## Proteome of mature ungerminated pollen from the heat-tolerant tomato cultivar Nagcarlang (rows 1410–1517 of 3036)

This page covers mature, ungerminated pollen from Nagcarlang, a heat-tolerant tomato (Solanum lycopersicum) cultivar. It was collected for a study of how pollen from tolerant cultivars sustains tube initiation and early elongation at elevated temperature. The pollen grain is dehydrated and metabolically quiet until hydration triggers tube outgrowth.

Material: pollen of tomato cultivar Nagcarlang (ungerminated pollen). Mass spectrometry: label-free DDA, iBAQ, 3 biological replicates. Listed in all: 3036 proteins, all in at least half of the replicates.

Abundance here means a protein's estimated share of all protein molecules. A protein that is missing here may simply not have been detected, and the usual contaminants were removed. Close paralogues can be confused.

1410. T459_05108, Solyc02g090810.4.1 Calcium-binding protein CML19 (AHRD V3.3 *** A0A1U8FSU6_CAPAN) [A0A1U8FSU6] from Capsicum annuum; 42 ppm
1411. Solyc01g079680.3.1RANGTPase-activatingpr, Solyc01g079680.3.1 RAN GTPase-activating protein.1; 42 ppm
1412. P23-1, Solyc09g075010.3.1 HSP20-like chaperones superfamily protein (AHRD V3.3 *-* F4JHJ0_ARATH) [F4JHJ0] from Arabidopsis thaliana; 42 ppm
1413. Solyc07g064690.1.150SribosomalproteinL34, Solyc07g064690.1.1 50S ribosomal protein L34 (AHRD V3.3 *** AT1G29040.1); 42 ppm
1414. CQW23_20326, Solyc01g102590.3.1 Eukaryotic translation initiation factor 3 subunit C (AHRD V3.3 *-* A0A2G2W8F5_CAPBA) [A0A2G2W8F5] from Capsicum baccatum; 42 ppm
1415. CQW23_27943, Solyc11g007080.1.1 Protein YIPF (AHRD V3.3 *** A0A2G2VF65_CAPBA) [A0A2G2VF65] from Capsicum baccatum; 42 ppm
1416. T459_13232, Solyc04g080160.3.1 COP9 signalosome complex subunit 4 (AHRD V3.3 *** A0A1U8GKH2_CAPAN) [A0A1U8GKH2] from Capsicum annuum; 41 ppm
1417. Solyc08g069020.1.1RNApolymeraseIIdegrada, Solyc08g069020.1.1 RNA polymerase II degradation factor 1-like (AHRD V3.3 *** XP_004245429.1); 41 ppm
1418. CTI12_AA537940, Solyc06g060370.3.1 EamA-like transporter family protein (AHRD V3.3 *** A0A2U1L2E6_ARTAN) [A0A2U1L2E6] from Artemisia annua; 41 ppm
1419. DL3665C, Solyc07g052640.3.1 Glycosyltransferase (DUF604) (AHRD V3.3 *** F4JJF6_ARATH) [F4JJF6] from Arabidopsis thaliana; 41 ppm
1420. T459_17116, Solyc06g065930.5.1 ER membrane protein complex subunit 7-like protein (AHRD V3.11 *** tr [A0A1U8H9C6] from Capsicum annuum; 41 ppm
1421. CTI12_AA267370, Solyc12g006500.1.1 Nucleotide-sugar transporter family protein (AHRD V3.3 *** A0A2U1NGQ1_ARTAN) [A0A2U1NGQ1] from Artemisia annua; 41 ppm
1422. A0A2G3DFJ0, Solyc01g060470.3.1 Importin subunit alpha (AHRD V3.3 *** A0A2G3DFJ0_CAPCH); 40 ppm
1423. T459_33983, Solyc12g044890.2.1 Transmembrane 9 superfamily member (AHRD V3.3 *** A0A2G2XXI0_CAPAN) [A0A2G2XXI0] from Capsicum annuum; 40 ppm
1424. A0A2G3A7J8, Solyc02g070980.1.1 Chlorophyll a-b binding protein, chloroplastic (AHRD V3.3 *-* A0A2G3A7J8_CAPAN) from Capsicum annuum; 40 ppm
1425. CQW23_28050, Solyc03g113780.3.1 NAD(P)H-hydrate epimerase (AHRD V3.3 *** A0A2G2VFG5_CAPBA) [A0A2G2VFG5] from Capsicum baccatum; 40 ppm
1426. T459_24064, Solyc12g006290.2.1 Reticulon-like protein (AHRD V3.3 *** A0A2G2YU67_CAPAN) [A0A2G2YU67] from Capsicum annuum; 40 ppm
1427. Solyc06g007320.3.1Ubiquitinactivatingenz, Solyc06g007320.3.1 Ubiquitin activating enzyme .1; 40 ppm
1428. Solyc03g097270.3.1cystatin9, Solyc03g097270.3.1 cystatin 9; 40 ppm
1429. A0A1U8F370, Solyc05g054220.3.1 SNF1-related kinase complex anchoring protein from Capsicum annuum; 40 ppm
1430. At5g66060, Solyc02g083390.4.1 2-oxoglutarate (2OG) and Fe(II)-dependent oxygenase superfamily protein (AHRD V3.3 *** F4JZ25_ARATH) [F4JZ25] from Arabidopsis thaliana; 40 ppm
1431. A0A2G3BXY8, Solyc07g007510.4.1 Triphosphate tunel metalloenzyme 3 (AHRD V3.3 *** A0A2G3BXY8_CAPCH); 40 ppm
1432. Solyc05g053740.3.1Alkalineceramidase(AHR, Solyc05g053740.3.1 Alkaline ceramidase (AHRD V3.3 *** ACER_ARATH); 40 ppm
1433. L0L5I8, Solyc10g074630.3.1 ADP-ribosylation factor-like protein (AHRD V3.3 *** L0L5I8_MEDSF) from Medicago sativa; 40 ppm
1434. LOC109014341, Solyc06g053430.5.1 15 kDa selenoprotein-like (AHRD V3.11 *** tr [A0A2I4H843] from Juglans regia; 40 ppm
1435. T459_18348, Solyc06g083310.3.1 Hexosyltransferase (AHRD V3.3 *** A0A1U8H237_CAPAN) [A0A1U8H237] from Capsicum annuum; 40 ppm
1436. CHI, Solyc05g010320.4.1 Chalcone-flavonone isomerase family protein (AHRD V3.3 *** A0A193AUW5_SOLME) [A0A193AUW5] from Solanum lycopersicum; 40 ppm
1437. A0A2G3BTR2, Solyc01g096910.3.1 Vacuolar protein sorting-associated protein 36 (AHRD V3.3 *** A0A2G3BTR2_CAPCH),Pfam:PF04157; 40 ppm
1438. T459_12547, Solyc10g017810.2.1 ATPase (AHRD V3.3 *** A0A1U8GE68_CAPAN) [A0A1U8GE68] from Capsicum annuum; 40 ppm
1439. Solyc08g068060.3.1transmembraneprotein(A, Solyc08g068060.3.1 transmembrane protein (AHRD V3.3 *** AT4G32680.1); 40 ppm
1440. CTI12_AA216770, Solyc06g034100.4.1 Ubiquinol-cytochrome c chaperone (AHRD V3.3 *** A0A2U1NXA3_ARTAN) [A0A2U1NXA3] from Artemisia annua; 40 ppm
1441. LOC101245066, Solyc06g053400.3.1 Isopropylmalate synthase (AHRD V3.3 *** K4C627_SOLLC) [K4C627] from Solanum lycopersicum; 40 ppm
1442. T459_22436, Solyc09g010190.3.1 Peptidyl-prolyl cis-trans isomerase (AHRD V3.3 *** A0A2G2YPV4_CAPAN) [A0A2G2YPV4] from Capsicum annuum; 40 ppm
1443. CTI12_AA044110, Solyc06g076780.3.1 Glycosyl hydrolase family protein (AHRD V3.3 *** A0A2U1PL05_ARTAN) [A0A2U1PL05] from Artemisia annua; 40 ppm
1444. A0A2I4FDW4, Solyc10g086210.2.1 translin-like (AHRD V3.3 *** A0A2I4FDW4_9ROSI); 40 ppm
1445. F4ITS6, Solyc01g098600.3.1 Transmembrane protein, putative (DUF1068) (AHRD V3.3 *** F4ITS6_ARATH) from Arabidopsis thaliana; 40 ppm
1446. CTI12_AA447850, Solyc08g083070.3.1 Tetratricopeptide repeat (TPR)-like superfamily protein (AHRD V3.3 *** A0A2U1LVR8_ARTAN) [A0A2U1LVR8] from Artemisia annua; 39 ppm
1447. Solyc06g076510.3.1Phosphoserinephosphata, Solyc06g076510.3.1 Phosphoserine phosphatase, chloroplastic (AHRD V3.3 *** A0A2G3CBM8_CAPCH),Pfam:PF00702; 39 ppm
1448. CTI11_02545, Solyc03g112900.3.1 Iron-sulfur cluster assembly scaffold protein IscU (AHRD V3.3 *** A0A2G7TDU8_9FLAO) [A0A2G7TDU8] from Chryseobacterium sp. B5; 39 ppm
1449. B6SNA3, Solyc01g096090.5.1 Fiber protein Fb11 (AHRD V3.11 *** tr from Zea mays; 38 ppm
1450. Solyc11g069410.2.1zincfinger%2CC3HC4type, Solyc11g069410.2.1 zinc finger%2C C3HC4 type family protein (AHRD V3.3 *** AT2G28430.1); 38 ppm
1451. T459_15566, Solyc05g055530.5.1 Serine/threonine protein phosphatase 2A regulatory subunit (AHRD V3.11 *** tr [A0A1U8GYG2] from Capsicum annuum; 38 ppm
1452. GLRG_04266, Solyc02g091900.4.1 Cysteine desulfurase IscS (AHRD V3.3 *** E3QE34_COLGM) [E3QE34] from Colletotrichum graminicola; 38 ppm
1453. A0A2G3ATJ4, Solyc10g006490.3.1 Trafficking protein particle complex subunit (AHRD V3.3 *** A0A2G3ATJ4_CAPCH); 38 ppm
1454. Solyc03g117790.2.1Serine/threonine-prote, Solyc03g117790.2.1 Serine/threonine-protein kinase OS.1; 38 ppm
1455. KFL_004110070, Solyc03g005300.3.1 ADP-ribosylation factor (AHRD V3.3 *** A0A1Y1IJD1_KLENI) [A0A1Y1IJD1] from Klebsormidium nitens; 38 ppm
1456. At1g72100, Solyc11g022530.3.1 Late embryogenesis abundant domain-containing protein / LEA domain-containing protein (AHRD V3.3 *-* Q9C7H3_ARATH) [Q9C7H3] from Arabidopsis thaliana; 38 ppm
1457. A0A2G2ZDK5, Solyc06g074430.4.1 60S acidic ribosomal protein P2 (AHRD V3.3 *** A0A2G2ZDK5_CAPAN),Pfam:PF00428 from Capsicum annuum; 38 ppm
1458. Q00LS7, Solyc02g021550.3.1 Eukaryotic translation initiation factor 4E (AHRD V3.3 *** Q00LS7_NICBE) from Nicotiana benthamiana; 38 ppm
1459. A0A2G3C3Q3, Solyc06g009020.2.1 Glutathione S-transferase (AHRD V3.3 *** A0A2G3C3Q3_CAPCH); 38 ppm
1460. CQW23_18229, Solyc10g007780.3.1 Transcription factor PAR2 (AHRD V3.3 *** A0A2G2WG50_CAPBA) [A0A2G2WG50] from Capsicum baccatum; 38 ppm
1461. Solyc07g032250.4.1nucleophosmin(AHRDV3.3, Solyc07g032250.4.1 nucleophosmin (AHRD V3.3 *** AT4G29520.1); 38 ppm
1462. LOC108993502, Solyc07g056370.3.1 peroxisomal and mitochondrial division factor 2-like (AHRD V3.3 *-* A0A2I4EX70_9ROSI) [A0A2I4EX70] from Juglans regia; 38 ppm
1463. A0A2G3AWH4, Solyc01g103510.4.1 60S ribosomal protein L3 (AHRD V3.3 *** A0A2G3AWH4_CAPCH); 38 ppm
1464. T459_03544, Solyc08g013860.3.1 Malic enzyme (AHRD V3.3 *** A0A2G3AN52_CAPAN) [A0A2G3AN52] from Capsicum annuum; 38 ppm
1465. LOC108997360, Solyc04g045480.3.1 Ubiquitin thioesterase (AHRD V3.3 *** A0A2I4FBU8_9ROSI) [A0A2I4FBU8] from Juglans regia; 38 ppm
1466. T459_11380, Solyc03g031810.3.1 Protein translation factor SUI1-like protein (AHRD V3.3 *** A0A1U8GSI8_CAPAN) [A0A1U8GSI8] from Capsicum annuum; 37 ppm
1467. A0A2G3CBN8, Solyc06g076650.4.1 Enolase (AHRD V3.3 *** A0A2G3CBN8_CAPCH); 37 ppm
1468. T459_25657, Solyc10g086510.2.1 Mitochondrial import inner membrane translocase subunit Tim9 (AHRD V3.3 *** A0A1U8HIB5_CAPAN) [A0A1U8HIB5] from Capsicum annuum; 37 ppm
1469. Solyc09g005950.3.1Pathogenesis-relatedpr, Solyc09g005950.3.1 Pathogenesis-related protein.1; 37 ppm
1470. Solyc06g071650.3.1AP.1, Solyc06g071650.3.1 AP.1; 37 ppm
1471. CTI12_AA621300, Solyc08g023440.3.1 Early-responsive to dehydration stress protein (ERD4) (AHRD V3.3 *** A0A2U1KBS2_ARTAN) [A0A2U1KBS2] from Artemisia annua; 37 ppm
1472. LOC102581844, Solyc05g055280.2.1 Ferredoxin (AHRD V3.3 *** M1C599_SOLTU) [M1C599] from Solanum lycopersicum; 37 ppm
1473. Solyc08g008290.3.1Unknownprotein, Solyc08g008290.3.1 Unknown protein; 37 ppm
1474. DL4130C, Solyc01g058730.4.1 Transmembrane protein (AHRD V3.3 *** F4JLQ2_ARATH) [F4JLQ2] from Arabidopsis thaliana; 37 ppm
1475. A0A2G2WN59, Solyc06g083690.3.1 Glutaredoxin-C5, chloroplastic (AHRD V3.3 *** A0A2G2WN59_CAPBA) from Capsicum baccatum; 37 ppm
1476. A0A2G3CD35, Solyc12g010560.3.1 GDSL esterase/lipase (AHRD V3.3 *** A0A2G3CD35_CAPCH); 37 ppm
1477. Solyc10g079470.3.1gldhL-galactono-1, Solyc10g079470.3.1 gldhL-galactono-1,4-lactone dehydrogenase; 37 ppm
1478. CQW23_12872, Solyc05g052930.3.1 Protein YIPF (AHRD V3.3 *** A0A2G2WTU7_CAPBA) [A0A2G2WTU7] from Capsicum baccatum; 37 ppm
1479. A0A2G2WNW8, Solyc06g082630.4.1 26S protease regulatory subunit 6B-like protein (AHRD V3.3 *** A0A2G2WNW8_CAPBA) from Capsicum baccatum; 37 ppm
1480. A0A2G3BFC7, Solyc10g085750.2.1 Polyadenylate-binding protein (AHRD V3.3 *** A0A2G3BFC7_CAPCH); 37 ppm
1481. LOC109007505, Solyc03g079940.4.1 mitochondrial import inner membrane translocase subunit TIM22-like (AHRD V3.11 *** tr [A0A2I4GFQ5] from Juglans regia; 37 ppm
1482. Solyc02g094120.3.1sulfiteoxidase, Solyc02g094120.3.1 sulfite oxidase; 36 ppm
1483. BVC80_8917g17, Solyc12g099470.2.1 Elongation factor (AHRD V3.3 *** A0A200QRS9_9MAGN) [A0A200QRS9] from Macleaya cordata; 36 ppm
1484. Solyc02g087940.4.1coiled-coilprotein(AHR, Solyc02g087940.4.1 coiled-coil protein (AHRD V3.3 *-* AT1G20770.1); 36 ppm
1485. Solyc09g006005.1.1Pathogenesis-relatedpr, Solyc09g006005.1.1 Pathogenesis-related protein.1; 36 ppm
1486. T459_33951, Solyc01g102570.5.1 Eukaryotic translation initiation factor 3 subunit C (AHRD V3.11 *** tr [A0A2G2XXL6] from Capsicum annuum; 36 ppm
1487. BVC80_1837g235, Solyc06g072570.5.1 Ubiquitin-conjugating enzyme (AHRD V3.11 *** tr [A0A200R415] from Macleaya cordata; 36 ppm
1488. Solyc06g009400.3.1PII-likeprotein, Solyc06g009400.3.1 PII-like protein; 36 ppm
1489. T459_22583, Solyc09g008140.3.1 Membrane magnesium transporter (AHRD V3.3 *** A0A1U8EHI1_CAPAN) [A0A1U8EHI1] from Capsicum annuum; 36 ppm
1490. A0A2G2WNC7, Solyc06g076360.5.1 Protein TOC75, chloroplastic (AHRD V3.11 *** tr from Capsicum baccatum; 36 ppm
1491. T459_18413, Solyc06g082580.4.1 Eukaryotic translation initiation factor 2 subunit beta (AHRD V3.3 *** A0A1U8H294_CAPAN) [A0A1U8H294] from Capsicum annuum; 36 ppm
1492. Solyc07g045150.3.1periodcircadianprotein, Solyc07g045150.3.1 period circadian protein (AHRD V3.3 *** AT3G07640.1); 36 ppm
1493. Solyc01g088770.3.1Cytochromecoxidase-ass, Solyc01g088770.3.1 Cytochrome c oxidase-assembly factor COX23, mitochondrial (AHRD V3.3 *** A0A2G3DIY6_CAPCH); 36 ppm
1494. CFOL_v3_14877, Solyc06g075560.2.1 DUF604 domain-containing protein (AHRD V3.3 *** A0A1Q3BUE7_CEPFO) [A0A1Q3BUE7] from Cephalotus follicularis; 36 ppm
1495. T459_26822, Solyc05g009220.3.1 Glutamine--tRNA ligase (AHRD V3.3 *** A0A2G2YC56_CAPAN) [A0A2G2YC56] from Capsicum annuum; 36 ppm
1496. Solyc12g008390.3.1Golgincandidate.1, Solyc12g008390.3.1 Golgin candidate.1; 36 ppm
1497. MP_TR25904_c0_g1_i1_g.75606, Solyc07g041970.5.1 Subtilisin-like protease (AHRD V3.11 *** tr [A0A1J3J113] from Noccaea caerulescens; 36 ppm
1498. CTI12_AA359030, Solyc12g042370.3.1 NAD(P)-binding Rossmann-fold superfamily protein (AHRD V3.3 *** A0A2U1MGW3_ARTAN) [A0A2U1MGW3] from Artemisia annua; 36 ppm
1499. A0A2G2VMD7, Solyc05g005800.5.1 Threonine--tRNA ligase, cytoplasmic (AHRD V3.11 *** tr from Capsicum baccatum; 36 ppm
1500. LOC107777591, Solyc09g005350.3.1 DnaJ-like protein (AHRD V3.3 *** Q9SP09_TOBAC) [Q9SP09] from Nicotiana tabacum; 36 ppm
1501. At3g13410, Solyc01g049890.3.1 2-C-methyl-D-erythritol 4-phosphate cytidylyltransferase (AHRD V3.3 *** Q93WB8_ARATH) [Q93WB8] from Arabidopsis thaliana; 36 ppm
1502. T459_21577, Solyc08g041890.4.1 Importin subunit alpha (AHRD V3.3 *** A0A1U8E1A1_CAPAN) [A0A1U8E1A1] from Capsicum annuum; 36 ppm
1503. CTI12_AA036500, Solyc02g080380.4.1 Derlin (AHRD V3.3 *-* A0A2U1QFF8_ARTAN) [A0A2U1QFF8] from Artemisia annua; 36 ppm
1504. T459_04208, Solyc03g093680.4.1 Protein mago nashi-like protein (AHRD V3.3 *** A0A1U8FJA6_CAPAN) [A0A1U8FJA6] from Capsicum annuum; 36 ppm
1505. At4g08230, Solyc11g013100.2.1 Glycine-rich protein (AHRD V3.3 *** Q8VY68_ARATH) [Q8VY68] from Arabidopsis thaliana; 35 ppm
1506. T459_19372, Solyc07g042570.3.1 Eukaryotic translation initiation factor 3 subunit K (AHRD V3.3 *** A0A1U8FDB9_CAPAN) [A0A1U8FDB9] from Capsicum annuum; 35 ppm
1507. LOC108988554, Solyc03g043960.3.1 ADP-ribosylation factor-like protein 8A (AHRD V3.3 *** A0A2I4EDC4_9ROSI) [A0A2I4EDC4] from Juglans regia; 35 ppm
1508. A0A2G3BJB2, Solyc09g007820.2.1 BTB/POZ domain-containing protein (AHRD V3.3 *** A0A2G3BJB2_CAPCH); 35 ppm
1509. T459_33424, Solyc07g005960.3.1 Carboxypeptidase (AHRD V3.3 *** A0A1U8F7V7_CAPAN) [A0A1U8F7V7] from Capsicum annuum; 35 ppm
1510. CTI12_AA177450, Solyc10g017590.3.1 Calcium-dependent lipid-binding (CaLB domain) family protein (AHRD V3.3 *** A0A2U1PBS7_ARTAN) [A0A2U1PBS7] from Artemisia annua; 35 ppm
1511. BVC80_1543g271, Solyc12g099360.2.1 AMP-dependent synthetase/ligase (AHRD V3.3 *** A0A200R265_9MAGN) [A0A200R265] from Macleaya cordata; 35 ppm
1512. T459_08204, Solyc03g121810.2.1 Phospholipid-transporting ATPase (AHRD V3.3 *** A0A2G2ZVU5_CAPAN) [A0A2G2ZVU5] from Capsicum annuum; 35 ppm
1513. CQW23_02147, Solyc01g068380.3.1 Purple acid phosphatase (AHRD V3.3 *** A0A2G2XQL8_CAPBA) [A0A2G2XQL8] from Capsicum baccatum; 35 ppm
1514. L195_g001904, Solyc08g059750.4.1 P-loop containing nucleoside triphosphate hydrolases superfamily protein (AHRD V3.11 *** tr [A0A2K3NR02] from Trifolium pratense; 35 ppm
1515. Solyc05g009190.4.1chlorophylla/b-binding, Solyc05g009190.4.1 chlorophyll a/b-binding protein; 35 ppm
1516. GA_TR19852_c2_g1_i1_g.65648, Solyc10g024320.2.1 Lon protease homolog (AHRD V3.3 *** A0A1J3CVW6_NOCCA) [A0A1J3CVW6] from Noccaea caerulescens; 35 ppm
1517. CFOL_v3_08280, Solyc12g009180.2.1 Cupin_5 domain-containing protein (AHRD V3.3 *** A0A1Q3BA35_CEPFO) [A0A1Q3BA35] from Cephalotus follicularis; 35 ppm